Title: Lipid species in human small cell lung cancer cell lines

Small cell lung cancer cell lines, a neuroendocrine tumour type that often grows in suspension or as loose aggregates, were cultured untreated. Their lipids were extracted in isopropanol and quantified by targeted LC-MS in positive ion mode.

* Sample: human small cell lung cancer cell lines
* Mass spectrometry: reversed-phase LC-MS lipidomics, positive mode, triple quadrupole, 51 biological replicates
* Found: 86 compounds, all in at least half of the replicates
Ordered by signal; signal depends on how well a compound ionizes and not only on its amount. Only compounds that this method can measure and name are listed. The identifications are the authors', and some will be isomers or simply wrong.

1. PC 34:1
2. PC 32:1
3. PC 36:2
4. PC 34:2
5. PC 36:1
6. SM 34:1;O2
7. SM 40:1;O2
8. PC 32:0
9. PC 36:4
10. PC 38:4
11. PC 36:3
12. PC 38:5
13. PC 38:6
14. SM with a 24:1 acyl chain
15. PC 32:2
16. SM 34:2;O2
17. PC 38:2
18. TG 52:2
19. SM with a 22:1 acyl chain | detected in 32 of 51
20. TG 50:1
21. LPC 16:0
22. TG 52:1 | detected in 49 of 51
23. TG 50:2
24. LPC 18:0
25. TG 52:3
26. TG 54:2 | detected in 50 of 51
27. TG 54:3 | detected in 50 of 51
28. SM with a 14:0 acyl chain
29. TG 54:4 | detected in 49 of 51
30. TG 48:1
31. CE 18:1 | detected in 49 of 51
32. PC 40:6 | detected in 46 of 51
33. SM with a 24:0 acyl chain | detected in 45 of 51
34. PC 34:3 | detected in 44 of 51
35. PC 34:4 | detected in 46 of 51
36. LPC 20:3 | detected in 29 of 51
37. TG 56:6 | detected in 44 of 51
38. TG 48:2 | detected in 49 of 51
39. TG 54:6 | detected in 49 of 51
40. LPC 20:4 | detected in 44 of 51
41. SM with a 18:1 acyl chain | detected in 50 of 51
42. TG 54:5 | detected in 44 of 51
43. TG 56:7 | detected in 46 of 51
44. TG 50:3 | detected in 50 of 51
45. CE 20:4
46. TG 56:5 | detected in 45 of 51
47. TG 56:3 | detected in 48 of 51
48. LPC 18:1 | detected in 50 of 51
49. TG 52:4 | detected in 49 of 51
50. TG 56:4 | detected in 48 of 51
51. SM with a 18:0 acyl chain | detected in 48 of 51
52. DG 34:2 | detected in 49 of 51
53. CE 18:2 | detected in 49 of 51
54. DG 34:1
55. TG 46:1 | detected in 48 of 51
56. TG 56:8 | detected in 28 of 51
57. DG 36:1
58. TG 48:0 | detected in 49 of 51
59. TG 50:0 | detected in 45 of 51
60. TG 58:7 | detected in 47 of 51
61. TG 54:1 | detected in 45 of 51
62. LPE 18:0 | detected in 45 of 51
63. TG 46:0 | detected in 39 of 51
64. TG 54:7 | detected in 41 of 51
65. LPE 22:6 | detected in 47 of 51
66. TG 52:5 | detected in 42 of 51
67. TG 46:2 | detected in 36 of 51
68. TG 56:2 | detected in 44 of 51
69. TG 58:6 | detected in 41 of 51
70. CE 16:1 | detected in 46 of 51
71. CE 22:6 | detected in 35 of 51
72. SM with a 18:2 acyl chain | detected in 47 of 51
73. TG 58:8 | detected in 40 of 51
74. CE 16:0 | detected in 44 of 51
75. DG 36:2 | detected in 45 of 51
76. LPE 18:1 | detected in 42 of 51
77. CE 20:5 | detected in 39 of 51
78. TG 48:3 | detected in 39 of 51
79. CE 20:3 | detected in 42 of 51
80. LPC 16:1 | detected in 42 of 51
81. LPC 22:6 | detected in 31 of 51
82. LPE 16:0 | detected in 39 of 51
83. CE 18:0 | detected in 34 of 51
84. CE 18:3 | detected in 33 of 51
85. LPC 14:0 | detected in 35 of 51
86. LPC 18:2 | detected in 33 of 51

PC 34:1 and PC 32:1 together stand well above other species, and the sphingomyelins SM 34:1;O2 and SM 40:1;O2 rank above phosphatidylcholines such as PC 36:4 and PC 38:4.